== Saccharomyces cerevisiae BUL1 (Ubiquitin ligase-binding protein BUL1) ==

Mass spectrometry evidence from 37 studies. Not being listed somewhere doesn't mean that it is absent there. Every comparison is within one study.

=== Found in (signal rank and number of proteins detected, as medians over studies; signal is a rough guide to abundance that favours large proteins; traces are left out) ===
• cultured cells [no. 1900 of 3800 (31 studies, middle half 1600 to 2400)]

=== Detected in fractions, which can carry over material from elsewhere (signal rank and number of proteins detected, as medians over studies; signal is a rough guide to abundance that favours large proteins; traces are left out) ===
• cultured cells, crude membranes [no. 820 of 3500 (1 study)]
• cultured cells, chromatin [no. 1000 of 4600 (1 study)]

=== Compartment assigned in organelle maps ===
• cytosol [yeast cells]

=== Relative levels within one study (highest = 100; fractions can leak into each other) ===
• fractions of cultured cells: crude membranes 100, ER membranes, Rtn1 immunoisolation 55, whole 55, carbonate-washed membranes 43
• fractions of cultured cells: 78,000 g pellet 100, 24,000 g pellet 54, 12,000 g pellet 46, 6,000 g pellet 40, down to 1,000 g pellet 24

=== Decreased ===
• soluble fraction of Saccharomyces cerevisiae cultures; 46 °C for 30 min vs 25 °C: 3× (n=3)
• clarified lysate of Saccharomyces cerevisiae BY4742 cells from log-phase culture; desiccated and rehydrated soluble fraction vs total lysate: 1.6× (n=3)

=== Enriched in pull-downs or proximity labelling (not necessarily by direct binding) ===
• anti-HA pull-downs from Saccharomyces cerevisiae cell lysates; HA-PUB1 WT pull-down vs background control pull-down: 7.4× (n=5)

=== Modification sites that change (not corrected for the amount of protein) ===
• S195 phosphorylation (P48524): Saccharomyces cerevisiae wild-type cells grown in synthetic dextrose complete medium; nitrogen starvation vs exponential growth, wild type: 17× lower (n=6)
• S56 phosphorylation (P48524): Saccharomyces cerevisiae cells grown in synthetic dextrose complete medium; rapamycin for 1 h vs untreated, in npr1 deletion cells: 1.6× lower (n=3)
• S56 phosphorylation (P48524): Saccharomyces cerevisiae wild-type cells grown in synthetic dextrose complete medium; nitrogen starvation vs exponential growth, wild type: 2.6× lower (n=6)
• S56 phosphorylation (P48524): Saccharomyces cerevisiae BY4741 cells; starvation vs exponential growth: 2.5× lower (n=2)
• S58 phosphorylation (P48524): Saccharomyces cerevisiae cells grown in synthetic dextrose complete medium; rapamycin for 1 h vs untreated, in npr1 deletion cells: 1.5× lower (n=3)
• S58 phosphorylation (P48524): Saccharomyces cerevisiae wild-type cells grown in synthetic dextrose complete medium; nitrogen starvation vs exponential growth, wild type: 2.6× lower (n=6)
• S61 phosphorylation (P48524): Saccharomyces cerevisiae wild-type cells grown in synthetic dextrose complete medium; nitrogen starvation vs exponential growth, wild type: 3× lower (n=6)
• S70 phosphorylation (P48524): Saccharomyces cerevisiae cells grown in synthetic dextrose complete medium; rapamycin for 1 h vs untreated, in npr1 deletion cells: 2× higher (n=3)
• S70 phosphorylation (P48524): Saccharomyces cerevisiae cells grown in SD medium; 8 days of starvation vs exponential growth, both untreated: 4× lower (n=3)
• S70 phosphorylation (P48524): Saccharomyces cerevisiae cells grown in SD medium; heat shock vs exponential growth, both untreated: 6.2× lower (n=3)
• S70 phosphorylation (P48524): Saccharomyces cerevisiae wild-type cells grown in synthetic dextrose complete medium; nitrogen starvation vs exponential growth, wild type: 2.9× higher (n=6)
• S87 phosphorylation (P48524): Saccharomyces cerevisiae cells grown in SD medium; 8 days of starvation vs exponential growth, both untreated: quantified only in day 8 untreated (n=3)
• S882 phosphorylation (P48524): Saccharomyces cerevisiae BY4741 cells; starvation vs exponential growth: quantified only in Exponential (n=2)
• T107 phosphorylation (P48524): Saccharomyces cerevisiae cells grown in synthetic dextrose complete medium; rapamycin for 1 h vs untreated, in npr1 deletion cells: 1.6× higher (n=3)
• T107 phosphorylation (P48524): Saccharomyces cerevisiae wild-type cells grown in synthetic dextrose complete medium; nitrogen starvation vs exponential growth, wild type: 3× higher (n=6)
• T111 phosphorylation (P48524): Saccharomyces cerevisiae cells grown in synthetic dextrose complete medium; rapamycin for 1 h vs untreated, in npr1 deletion cells: 2× higher (n=3)
• T111 phosphorylation (P48524): Saccharomyces cerevisiae wild-type cells grown in synthetic dextrose complete medium; nitrogen starvation vs exponential growth, wild type: 3.4× higher (n=6)
• T120 phosphorylation (P48524): Saccharomyces cerevisiae wild-type cells grown in synthetic dextrose complete medium; nitrogen starvation vs exponential growth, wild type: 2.8× higher (n=6)
• T878 phosphorylation (P48524): Saccharomyces cerevisiae wild-type cells grown in synthetic dextrose complete medium; nitrogen starvation vs exponential growth, wild type: 3× higher (n=6)
• T94 phosphorylation (P48524): Saccharomyces cerevisiae cells grown in SD medium; 8 days of starvation vs exponential growth, both untreated: quantified only in day 8 untreated (n=3)